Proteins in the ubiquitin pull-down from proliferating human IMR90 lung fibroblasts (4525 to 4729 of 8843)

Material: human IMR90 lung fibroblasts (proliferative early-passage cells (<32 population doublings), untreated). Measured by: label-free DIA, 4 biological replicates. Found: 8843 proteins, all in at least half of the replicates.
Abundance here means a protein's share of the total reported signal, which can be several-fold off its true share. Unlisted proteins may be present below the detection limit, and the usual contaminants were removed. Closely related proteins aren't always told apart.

{"Rank": 4525, "Gene": "SMYD3", "Protein name": "Histone-lysine N-methyltransferase SMYD3", "Share (ppm)": 16}
{"Rank": 4526, "Gene": "YTHDC1", "Protein name": "YTH domain-containing family protein", "Share (ppm)": 16}
{"Rank": 4527, "Gene": "FAM118B", "Protein name": "Protein FAM118B", "Share (ppm)": 16}
{"Rank": 4528, "Gene": "SLC66A2", "Protein name": "Solute carrier family 66 member 2", "Share (ppm)": 16}
{"Rank": 4529, "Gene": "ARL2BP", "Protein name": "ADP-ribosylation factor-like protein 2-binding protein", "Share (ppm)": 16}
{"Rank": 4530, "Gene": "RWDD4", "Protein name": "RWD domain-containing protein 4", "Share (ppm)": 16}
{"Rank": 4531, "Gene": "CYP27A1", "Protein name": "Sterol 26-hydroxylase, mitochondrial", "Share (ppm)": 16}
{"Rank": 4532, "Gene": "RFK", "Protein name": "Riboflavin kinase", "Share (ppm)": 16}
{"Rank": 4533, "Gene": "PLGRKT", "Protein name": "Plasminogen receptor (KT)", "Share (ppm)": 16}
{"Rank": 4534, "Gene": "YY1", "Protein name": "Transcriptional repressor protein YY1", "Share (ppm)": 16}
{"Rank": 4535, "Gene": "DPAGT1", "Protein name": "UDP-N-acetylglucosamine--dolichyl-phosphate N-acetylglucosaminephosphotransferase", "Share (ppm)": 16}
{"Rank": 4536, "Gene": "BCAM", "Protein name": "Basal cell adhesion molecule", "Share (ppm)": 16}
{"Rank": 4537, "Gene": "DAB2IP", "Protein name": "Disabled homolog 2-interacting protein", "Share (ppm)": 16}
{"Rank": 4538, "Gene": "POLR1F", "Protein name": "DNA-directed RNA polymerase I subunit RPA43", "Share (ppm)": 16}
{"Rank": 4539, "Gene": "OSGEP", "Protein name": "tRNA N6-adenosine threonylcarbamoyltransferase", "Share (ppm)": 16}
{"Rank": 4540, "Gene": "UBR2", "Protein name": "E3 ubiquitin-protein ligase UBR2", "Share (ppm)": 16}
{"Rank": 4541, "Gene": "CENPE", "Protein name": "Centromere-associated protein E", "Share (ppm)": 16}
{"Rank": 4542, "Gene": "MTM1", "Protein name": "Myotubularin", "Share (ppm)": 16}
{"Rank": 4543, "Gene": "YTHDC2", "Protein name": "3'-5' RNA helicase YTHDC2", "Share (ppm)": 16}
{"Rank": 4544, "Gene": "CCZ1B/CCZ1", "Protein name": "Vacuolar fusion protein CCZ1 homolog B", "Share (ppm)": 16}
{"Rank": 4545, "Gene": "PRIM1", "Protein name": "DNA primase small subunit", "Share (ppm)": 16}
{"Rank": 4546, "Gene": "KIAA1191", "Protein name": "Putative monooxygenase p33MONOX", "Share (ppm)": 16}
{"Rank": 4547, "Gene": "GRN", "Protein name": "Progranulin", "Share (ppm)": 16}
{"Rank": 4548, "Gene": "CEP350", "Protein name": "Centrosome-associated protein 350", "Share (ppm)": 16}
{"Rank": 4549, "Gene": "PAK1", "Protein name": "Serine/threonine-protein kinase PAK 1", "Share (ppm)": 16}
{"Rank": 4550, "Gene": "TRIM21", "Protein name": "E3 ubiquitin-protein ligase TRIM21", "Share (ppm)": 16}
{"Rank": 4551, "Gene": "SLC39A1", "Protein name": "Zinc transporter ZIP1", "Share (ppm)": 16}
{"Rank": 4552, "Gene": "SLC12A6", "Protein name": "Solute carrier family 12 member 6", "Share (ppm)": 16}
{"Rank": 4553, "Gene": "ATG101", "Protein name": "Autophagy-related protein 101", "Share (ppm)": 16}
{"Rank": 4554, "Gene": "YRDC", "Protein name": "Threonylcarbamoyl-AMP synthase", "Share (ppm)": 16}
{"Rank": 4555, "Gene": "SLC27A1", "Protein name": "Long-chain fatty acid transport protein 1", "Share (ppm)": 16}
{"Rank": 4556, "Gene": "MAK16", "Protein name": "Protein MAK16 homolog", "Share (ppm)": 16}
{"Rank": 4557, "Gene": "POLR3A", "Protein name": "DNA-directed RNA polymerase III subunit RPC1", "Share (ppm)": 16}
{"Rank": 4558, "Gene": "MICU1", "Protein name": "Calcium uptake protein 1, mitochondrial", "Share (ppm)": 16}
{"Rank": 4559, "Gene": "OBSL1", "Protein name": "Obscurin-like protein 1", "Share (ppm)": 16}
{"Rank": 4560, "Gene": "PCDHGB5", "Protein name": "Protocadherin gamma-B5", "Share (ppm)": 16}
{"Rank": 4561, "Gene": "INTS5", "Protein name": "Integrator complex subunit 5", "Share (ppm)": 16}
{"Rank": 4562, "Gene": "SPDL1", "Protein name": "Protein Spindly", "Share (ppm)": 16}
{"Rank": 4563, "Gene": "AURKA", "Protein name": "Aurora kinase A", "Share (ppm)": 16}
{"Rank": 4564, "Gene": "MRPS10", "Protein name": "Small ribosomal subunit protein uS10m", "Share (ppm)": 16}
{"Rank": 4565, "Gene": "TIMP3", "Protein name": "Metalloproteinase inhibitor 3", "Share (ppm)": 16}
{"Rank": 4566, "Gene": "NECTIN3", "Protein name": "Nectin-3", "Share (ppm)": 16}
{"Rank": 4567, "Gene": "JCAD", "Protein name": "Junctional cadherin 5-associated protein", "Share (ppm)": 16}
{"Rank": 4568, "Gene": "PUM2", "Protein name": "Pumilio homolog 2", "Share (ppm)": 16}
{"Rank": 4569, "Gene": "POM121C", "Protein name": "Nuclear envelope pore membrane protein POM 121C", "Share (ppm)": 16}
{"Rank": 4570, "Gene": "CLCN3", "Protein name": "H(+)/Cl(-) exchange transporter 3", "Share (ppm)": 16}
{"Rank": 4571, "Gene": "SPRY4", "Protein name": "Protein sprouty homolog 4", "Share (ppm)": 15}
{"Rank": 4572, "Gene": "HYCC1", "Protein name": "Hyccin", "Share (ppm)": 15}
{"Rank": 4573, "Gene": "C5orf22", "Protein name": "UPF0489 protein C5orf22", "Share (ppm)": 15}
{"Rank": 4574, "Gene": "RSAD1", "Protein name": "Radical S-adenosyl methionine domain-containing protein 1, mitochondrial", "Share (ppm)": 15}
{"Rank": 4575, "Gene": "ALKBH3", "Protein name": "Alpha-ketoglutarate-dependent dioxygenase alkB homolog 3", "Share (ppm)": 15}
{"Rank": 4576, "Gene": "LIN54", "Protein name": "Protein lin-54 homolog", "Share (ppm)": 15}
{"Rank": 4577, "Gene": "EPB41", "Protein name": "Protein 4.1", "Share (ppm)": 15}
{"Rank": 4578, "Gene": "DPF2", "Protein name": "Zinc finger protein ubi-d4", "Share (ppm)": 15}
{"Rank": 4579, "Gene": "GTF2E1", "Protein name": "General transcription factor IIE subunit 1", "Share (ppm)": 15}
{"Rank": 4580, "Gene": "PPHLN1", "Protein name": "Periphilin-1", "Share (ppm)": 15}
{"Rank": 4581, "Gene": "STRIP2", "Protein name": "Striatin-interacting protein 2", "Share (ppm)": 15}
{"Rank": 4582, "Gene": "SLC25A32", "Protein name": "Solute carrier family 25 member 32", "Share (ppm)": 15}
{"Rank": 4583, "Gene": "RBM19", "Protein name": "Probable RNA-binding protein 19", "Share (ppm)": 15}
{"Rank": 4584, "Gene": "ST3GAL6", "Protein name": "Type 2 lactosamine alpha-2,3-sialyltransferase", "Share (ppm)": 15}
{"Rank": 4585, "Gene": "CTCF", "Protein name": "Transcriptional repressor CTCF", "Share (ppm)": 15}
{"Rank": 4586, "Gene": "KNTC1", "Protein name": "Kinetochore-associated protein 1", "Share (ppm)": 15}
{"Rank": 4587, "Gene": "NDUFAF2", "Protein name": "NADH dehydrogenase [ubiquinone] 1 alpha subcomplex assembly factor 2", "Share (ppm)": 15}
{"Rank": 4588, "Gene": "ERI1", "Protein name": "3'-5' exoribonuclease 1", "Share (ppm)": 15}
{"Rank": 4589, "Gene": "DNAJC19", "Protein name": "Mitochondrial import inner membrane translocase subunit TIM14", "Share (ppm)": 15}
{"Rank": 4590, "Gene": "RGS3", "Protein name": "Regulator of G-protein signaling 3", "Share (ppm)": 15}
{"Rank": 4591, "Gene": "PRKCI", "Protein name": "Protein kinase C iota type", "Share (ppm)": 15}
{"Rank": 4592, "Gene": "STK17A", "Protein name": "Serine/threonine-protein kinase 17A", "Share (ppm)": 15}
{"Rank": 4593, "Gene": "TRPM4", "Protein name": "Transient receptor potential cation channel subfamily M member 4", "Share (ppm)": 15}
{"Rank": 4594, "Gene": "AGA", "Protein name": "N(4)-(beta-N-acetylglucosaminyl)-L-asparaginase", "Share (ppm)": 15}
{"Rank": 4595, "Gene": "PDPR", "Protein name": "Pyruvate dehydrogenase phosphatase regulatory subunit, mitochondrial", "Share (ppm)": 15}
{"Rank": 4596, "Gene": "ERCC2", "Protein name": "General transcription and DNA repair factor IIH helicase subunit XPD", "Share (ppm)": 15}
{"Rank": 4597, "Gene": "TMEM167B", "Protein name": "Protein kish-B", "Share (ppm)": 15}
{"Rank": 4598, "Gene": "SP3", "Protein name": "Transcription factor Sp3", "Share (ppm)": 15}
{"Rank": 4599, "Gene": "SMAD4", "Protein name": "Mothers against decapentaplegic homolog 4", "Share (ppm)": 15}
{"Rank": 4600, "Gene": "UTP18", "Protein name": "U3 small nucleolar RNA-associated protein 18 homolog", "Share (ppm)": 15}
{"Rank": 4601, "Gene": "RTF2", "Protein name": "Replication termination factor 2", "Share (ppm)": 15}
{"Rank": 4602, "Gene": "ZNF622", "Protein name": "Cytoplasmic 60S subunit biogenesis factor ZNF622", "Share (ppm)": 15}
{"Rank": 4603, "Gene": "EEF2K", "Protein name": "Eukaryotic elongation factor 2 kinase", "Share (ppm)": 15}
{"Rank": 4604, "Gene": "OXR1", "Protein name": "Oxidation resistance protein 1", "Share (ppm)": 15}
{"Rank": 4605, "Gene": "NR2C2", "Protein name": "Nuclear receptor subfamily 2 group C member 2", "Share (ppm)": 15}
{"Rank": 4606, "Gene": "GORASP1", "Protein name": "Golgi reassembly-stacking protein 1", "Share (ppm)": 15}
{"Rank": 4607, "Gene": "POGZ", "Protein name": "Pogo transposable element with ZNF domain", "Share (ppm)": 15}
{"Rank": 4608, "Gene": "VPS52", "Protein name": "Vacuolar protein sorting-associated protein 52 homolog", "Share (ppm)": 15}
{"Rank": 4609, "Gene": "KBTBD2", "Protein name": "Kelch repeat and BTB domain-containing protein 2", "Share (ppm)": 15}
{"Rank": 4610, "Gene": "OCRL", "Protein name": "Inositol polyphosphate 5-phosphatase OCRL", "Share (ppm)": 15}
{"Rank": 4611, "Gene": "A0A087WZ62", "Protein name": "Mannosyltransferase", "Share (ppm)": 15}
{"Rank": 4612, "Gene": "NHEJ1", "Protein name": "Non-homologous end-joining factor 1", "Share (ppm)": 15}
{"Rank": 4613, "Gene": "ZFHX4", "Protein name": "Zinc finger homeobox protein 4", "Share (ppm)": 15}
{"Rank": 4614, "Gene": "SYF2", "Protein name": "Pre-mRNA-splicing factor SYF2", "Share (ppm)": 15}
{"Rank": 4615, "Gene": "TRIP10", "Protein name": "Cdc42-interacting protein 4", "Share (ppm)": 15}
{"Rank": 4616, "Gene": "CERCAM", "Protein name": "Inactive glycosyltransferase 25 family member 3", "Share (ppm)": 15}
{"Rank": 4617, "Gene": "NQO2", "Protein name": "Ribosyldihydronicotinamide dehydrogenase [quinone]", "Share (ppm)": 15}
{"Rank": 4618, "Gene": "CCDC43", "Protein name": "Coiled-coil domain-containing protein 43", "Share (ppm)": 15}
{"Rank": 4619, "Gene": "INPP5K", "Protein name": "Inositol polyphosphate 5-phosphatase K", "Share (ppm)": 15}
{"Rank": 4620, "Gene": "KIRREL1", "Protein name": "Kin of IRRE-like protein 1", "Share (ppm)": 15}
{"Rank": 4621, "Gene": "DBR1", "Protein name": "Lariat debranching enzyme", "Share (ppm)": 15}
{"Rank": 4622, "Gene": "PCM1", "Protein name": "Pericentriolar material 1", "Share (ppm)": 15}
{"Rank": 4623, "Gene": "SFRP1", "Protein name": "Secreted frizzled-related protein 1", "Share (ppm)": 15}
{"Rank": 4624, "Gene": "CLCC1", "Protein name": "Chloride channel CLIC-like protein 1", "Share (ppm)": 15}
{"Rank": 4625, "Gene": "RABIF", "Protein name": "Guanine nucleotide exchange factor MSS4", "Share (ppm)": 15}
{"Rank": 4626, "Gene": "MBD3", "Protein name": "Methyl-CpG-binding domain protein 3", "Share (ppm)": 15}
{"Rank": 4627, "Gene": "ITPKC", "Protein name": "Inositol-trisphosphate 3-kinase C", "Share (ppm)": 15}
{"Rank": 4628, "Gene": "INTS1", "Protein name": "Integrator complex subunit 1", "Share (ppm)": 15}
{"Rank": 4629, "Gene": "WWTR1", "Protein name": "WW domain-containing transcription regulator protein 1", "Share (ppm)": 15}
{"Rank": 4630, "Gene": "KNSTRN", "Protein name": "Small kinetochore-associated protein", "Share (ppm)": 15}
{"Rank": 4631, "Gene": "DENND5A", "Protein name": "DENN domain-containing protein 5A", "Share (ppm)": 15}
{"Rank": 4632, "Gene": "POMP", "Protein name": "Proteasome maturation protein", "Share (ppm)": 15}
{"Rank": 4633, "Gene": "QPCTL", "Protein name": "Glutaminyl-peptide cyclotransferase-like protein", "Share (ppm)": 15}
{"Rank": 4634, "Gene": "EXOG", "Protein name": "Nuclease EXOG, mitochondrial", "Share (ppm)": 15}
{"Rank": 4635, "Gene": "TATDN1", "Protein name": "Deoxyribonuclease TATDN1", "Share (ppm)": 15}
{"Rank": 4636, "Gene": "LRWD1", "Protein name": "Leucine-rich repeat and WD repeat-containing protein 1", "Share (ppm)": 15}
{"Rank": 4637, "Gene": "CKS1B", "Protein name": "Cyclin-dependent kinases regulatory subunit 1", "Share (ppm)": 15}
{"Rank": 4638, "Gene": "CCP110", "Protein name": "Centriolar coiled-coil protein of 110 kDa", "Share (ppm)": 15}
{"Rank": 4639, "Gene": "DLG1", "Protein name": "Disks large homolog 1", "Share (ppm)": 15}
{"Rank": 4640, "Gene": "RRM2B", "Protein name": "ribonucleoside-diphosphate reductase", "Share (ppm)": 15}
{"Rank": 4641, "Gene": "ZNF830", "Protein name": "Zinc finger protein 830", "Share (ppm)": 15}
{"Rank": 4642, "Gene": "HCCS", "Protein name": "Holocytochrome c-type synthase", "Share (ppm)": 15}
{"Rank": 4643, "Gene": "MICU2", "Protein name": "Calcium uptake protein 2, mitochondrial", "Share (ppm)": 15}
{"Rank": 4644, "Gene": "GATAD2B", "Protein name": "Transcriptional repressor p66-beta", "Share (ppm)": 15}
{"Rank": 4645, "Gene": "ATG2A", "Protein name": "Autophagy-related protein 2 homolog A", "Share (ppm)": 15}
{"Rank": 4646, "Gene": "POLR1G", "Protein name": "DNA-directed RNA polymerase I subunit RPA34", "Share (ppm)": 15}
{"Rank": 4647, "Gene": "TMEM179B", "Protein name": "Transmembrane protein 179B", "Share (ppm)": 15}
{"Rank": 4648, "Gene": "DNAAF10", "Protein name": "Dynein axonemal assembly factor 10", "Share (ppm)": 15}
{"Rank": 4649, "Gene": "HERPUD1", "Protein name": "Homocysteine-responsive endoplasmic reticulum-resident ubiquitin-like domain member 1 protein", "Share (ppm)": 15}
{"Rank": 4650, "Gene": "STX18", "Protein name": "Syntaxin-18", "Share (ppm)": 15}
{"Rank": 4651, "Gene": "ISYNA1", "Protein name": "Inositol-3-phosphate synthase 1", "Share (ppm)": 15}
{"Rank": 4652, "Gene": "MTMR14", "Protein name": "Phosphatidylinositol-3,5-bisphosphate 3-phosphatase MTMR14", "Share (ppm)": 15}
{"Rank": 4653, "Gene": "ITGB1BP1", "Protein name": "Integrin beta-1-binding protein 1", "Share (ppm)": 15}
{"Rank": 4654, "Gene": "BTBD9", "Protein name": "BTB/POZ domain-containing protein 9", "Share (ppm)": 15}
{"Rank": 4655, "Gene": "CLDN4", "Protein name": "Claudin-4", "Share (ppm)": 15}
{"Rank": 4656, "Gene": "GPC1", "Protein name": "Glypican-1", "Share (ppm)": 15}
{"Rank": 4657, "Gene": "SMG7", "Protein name": "Nonsense-mediated mRNA decay factor", "Share (ppm)": 15}
{"Rank": 4658, "Gene": "MRPS12", "Protein name": "Small ribosomal subunit protein uS12m", "Share (ppm)": 15}
{"Rank": 4659, "Gene": "DENND4C", "Protein name": "DENN domain-containing protein 4C", "Share (ppm)": 15}
{"Rank": 4660, "Gene": "ASAP2", "Protein name": "Arf-GAP with SH3 domain, ANK repeat and PH domain-containing protein 2", "Share (ppm)": 15}
{"Rank": 4661, "Gene": "TMEM9", "Protein name": "Proton-transporting V-type ATPase complex assembly regulator TMEM9", "Share (ppm)": 15}
{"Rank": 4662, "Gene": "EFEMP2", "Protein name": "EGF-containing fibulin-like extracellular matrix protein 2", "Share (ppm)": 15}
{"Rank": 4663, "Gene": "TLE1", "Protein name": "Transducin-like enhancer protein 1", "Share (ppm)": 15}
{"Rank": 4664, "Gene": "VANGL1", "Protein name": "Vang-like protein 1", "Share (ppm)": 15}
{"Rank": 4665, "Gene": "ISCA2", "Protein name": "Iron-sulfur cluster assembly 2 homolog, mitochondrial", "Share (ppm)": 15}
{"Rank": 4666, "Gene": "RBBP9", "Protein name": "Serine hydrolase RBBP9", "Share (ppm)": 15}
{"Rank": 4667, "Gene": "ARMCX2", "Protein name": "Armadillo repeat-containing X-linked protein 2", "Share (ppm)": 15}
{"Rank": 4668, "Gene": "MYO9A", "Protein name": "Unconventional myosin-IXa", "Share (ppm)": 15}
{"Rank": 4669, "Gene": "ZFTRAF1", "Protein name": "Zinc finger TRAF-type-containing protein 1", "Share (ppm)": 15}
{"Rank": 4670, "Gene": "RPF1", "Protein name": "Ribosome production factor 1", "Share (ppm)": 15}
{"Rank": 4671, "Gene": "AMIGO2", "Protein name": "Amphoterin-induced protein 2", "Share (ppm)": 15}
{"Rank": 4672, "Gene": "ISCU", "Protein name": "Iron-sulfur cluster assembly enzyme ISCU", "Share (ppm)": 15}
{"Rank": 4673, "Gene": "FECH", "Protein name": "Ferrochelatase, mitochondrial", "Share (ppm)": 15}
{"Rank": 4674, "Gene": "PKD2", "Protein name": "Polycystin-2", "Share (ppm)": 15}
{"Rank": 4675, "Gene": "TXNRD2", "Protein name": "Thioredoxin reductase 2, mitochondrial", "Share (ppm)": 15}
{"Rank": 4676, "Gene": "CNBP", "Protein name": "CCHC-type zinc finger nucleic acid binding protein", "Share (ppm)": 15}
{"Rank": 4677, "Gene": "RNF25", "Protein name": "E3 ubiquitin-protein ligase RNF25", "Share (ppm)": 15}
{"Rank": 4678, "Gene": "FAM136A", "Protein name": "Protein FAM136A", "Share (ppm)": 15}
{"Rank": 4679, "Gene": "EMILIN1", "Protein name": "EMILIN-1", "Share (ppm)": 15}
{"Rank": 4680, "Gene": "BCL2L1", "Protein name": "Bcl-2-like protein 1", "Share (ppm)": 15}
{"Rank": 4681, "Gene": "TSC22D2", "Protein name": "TSC22 domain family protein 2", "Share (ppm)": 15}
{"Rank": 4682, "Gene": "APOO", "Protein name": "MICOS complex subunit MIC26", "Share (ppm)": 15}
{"Rank": 4683, "Gene": "TLK2", "Protein name": "Serine/threonine-protein kinase tousled-like 2", "Share (ppm)": 15}
{"Rank": 4684, "Gene": "NDUFS6", "Protein name": "NADH dehydrogenase [ubiquinone] iron-sulfur protein 6, mitochondrial", "Share (ppm)": 15}
{"Rank": 4685, "Gene": "COPZ2", "Protein name": "Coatomer subunit zeta-2", "Share (ppm)": 14}
{"Rank": 4686, "Gene": "CIC", "Protein name": "Protein capicua homolog", "Share (ppm)": 14}
{"Rank": 4687, "Gene": "C1GALT1C1", "Protein name": "C1GALT1-specific chaperone 1", "Share (ppm)": 14}
{"Rank": 4688, "Gene": "DMWD", "Protein name": "Dystrophia myotonica WD repeat-containing protein", "Share (ppm)": 14}
{"Rank": 4689, "Gene": "CEP43", "Protein name": "Centrosomal protein 43", "Share (ppm)": 14}
{"Rank": 4690, "Gene": "PWWP2A", "Protein name": "PWWP domain-containing protein 2A", "Share (ppm)": 14}
{"Rank": 4691, "Gene": "OSBPL2", "Protein name": "Oxysterol-binding protein-related protein 2", "Share (ppm)": 14}
{"Rank": 4692, "Gene": "FKRP", "Protein name": "Ribitol 5-phosphate transferase FKRP", "Share (ppm)": 14}
{"Rank": 4693, "Gene": "SNF8", "Protein name": "Vacuolar-sorting protein SNF8", "Share (ppm)": 14}
{"Rank": 4694, "Gene": "DDX41", "Protein name": "Probable ATP-dependent RNA helicase DDX41", "Share (ppm)": 14}
{"Rank": 4695, "Gene": "GID8", "Protein name": "Glucose-induced degradation protein 8 homolog", "Share (ppm)": 14}
{"Rank": 4696, "Gene": "ZFP36L2", "Protein name": "mRNA decay activator protein ZFP36L2", "Share (ppm)": 14}
{"Rank": 4697, "Gene": "MED1", "Protein name": "Mediator of RNA polymerase II transcription subunit 1", "Share (ppm)": 14}
{"Rank": 4698, "Gene": "UBE2C", "Protein name": "Ubiquitin-conjugating enzyme E2 C", "Share (ppm)": 14}
{"Rank": 4699, "Gene": "MCUR1", "Protein name": "Mitochondrial calcium uniporter regulator 1", "Share (ppm)": 14}
{"Rank": 4700, "Gene": "GTF2H4", "Protein name": "General transcription factor IIH subunit 4", "Share (ppm)": 14}
{"Rank": 4701, "Gene": "UBR7", "Protein name": "Putative E3 ubiquitin-protein ligase UBR7", "Share (ppm)": 14}
{"Rank": 4702, "Gene": "GTF3C3", "Protein name": "General transcription factor 3C polypeptide 3", "Share (ppm)": 14}
{"Rank": 4703, "Gene": "GPT2", "Protein name": "Alanine aminotransferase 2", "Share (ppm)": 14}
{"Rank": 4704, "Gene": "TANC2", "Protein name": "Tetratricopeptide repeat, ankyrin repeat and coiled-coil containing 2", "Share (ppm)": 14}
{"Rank": 4705, "Gene": "HJURP", "Protein name": "Holliday junction recognition protein", "Share (ppm)": 14}
{"Rank": 4706, "Gene": "ABCB10", "Protein name": "ATP-binding cassette sub-family B member 10, mitochondrial", "Share (ppm)": 14}
{"Rank": 4707, "Gene": "TMEM201", "Protein name": "Transmembrane protein 201", "Share (ppm)": 14}
{"Rank": 4708, "Gene": "ZFP91", "Protein name": "E3 ubiquitin-protein ligase ZFP91", "Share (ppm)": 14}
{"Rank": 4709, "Gene": "KRI1", "Protein name": "Protein KRI1 homolog", "Share (ppm)": 14}
{"Rank": 4710, "Gene": "BAG5", "Protein name": "BAG family molecular chaperone regulator 5", "Share (ppm)": 14}
{"Rank": 4711, "Gene": "PTBP3", "Protein name": "Polypyrimidine tract-binding protein 3", "Share (ppm)": 14}
{"Rank": 4712, "Gene": "UQCC1", "Protein name": "Ubiquinol-cytochrome c reductase complex assembly factor 1", "Share (ppm)": 14}
{"Rank": 4713, "Gene": "ABCC3", "Protein name": "ATP-binding cassette sub-family C member 3", "Share (ppm)": 14}
{"Rank": 4714, "Gene": "INPP5A", "Protein name": "Inositol polyphosphate-5-phosphatase A", "Share (ppm)": 14}
{"Rank": 4715, "Gene": "PTGS1", "Protein name": "Prostaglandin G/H synthase 1", "Share (ppm)": 14}
{"Rank": 4716, "Gene": "HRAS", "Protein name": "GTPase HRas", "Share (ppm)": 14}
{"Rank": 4717, "Gene": "NCK1", "Protein name": "SH2/SH3 adapter protein NCK1", "Share (ppm)": 14}
{"Rank": 4718, "Gene": "WDR41", "Protein name": "WD repeat-containing protein 41", "Share (ppm)": 14}
{"Rank": 4719, "Gene": "MOXD1", "Protein name": "DBH-like monooxygenase protein 1", "Share (ppm)": 14}
{"Rank": 4720, "Gene": "RUFY3", "Protein name": "Protein RUFY3", "Share (ppm)": 14}
{"Rank": 4721, "Gene": "SPTY2D1", "Protein name": "Protein SPT2 homolog", "Share (ppm)": 14}
{"Rank": 4722, "Gene": "ZNF706", "Protein name": "Zinc finger protein 706", "Share (ppm)": 14}
{"Rank": 4723, "Gene": "UBR1", "Protein name": "E3 ubiquitin-protein ligase UBR1", "Share (ppm)": 14}
{"Rank": 4724, "Gene": "NAPRT", "Protein name": "Nicotinate phosphoribosyltransferase", "Share (ppm)": 14}
{"Rank": 4725, "Gene": "BTBD1", "Protein name": "BTB/POZ domain-containing protein 1", "Share (ppm)": 14}
{"Rank": 4726, "Gene": "FAM114A2", "Protein name": "Protein FAM114A2", "Share (ppm)": 14}
{"Rank": 4727, "Gene": "CENPB", "Protein name": "Major centromere autoantigen B", "Share (ppm)": 14}
{"Rank": 4728, "Gene": "BET1", "Protein name": "BET1 homolog", "Share (ppm)": 14}
{"Rank": 4729, "Gene": "ICAM1", "Protein name": "Intercellular adhesion molecule 1", "Share (ppm)": 14}